**Candida albicans enoyl-[acyl-carrier-protein] reductase (MRF1) [Q59TU5]**

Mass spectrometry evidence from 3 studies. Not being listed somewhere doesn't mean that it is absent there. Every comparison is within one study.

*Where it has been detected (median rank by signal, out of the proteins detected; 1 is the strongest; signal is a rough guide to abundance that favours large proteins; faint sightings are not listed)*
* cultured cells [#1100 of 3800 (2 studies, 410 to 1800)]
* bone marrow-derived macrophages (Mus musculus with Candida albicans) [#2700 of 9300 (1 study)]

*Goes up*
* Candida albicans cells; gid4 deletion vs wild type, before copper stress: 1.7× (n=3)
* Candida albicans cells; gid4 deletion vs wild type, 15 min copper stress: 1.6× (n=3)

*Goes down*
* Candida albicans SC5314 cells; Spider medium vs YNB minimal medium: 1.8× (n=4)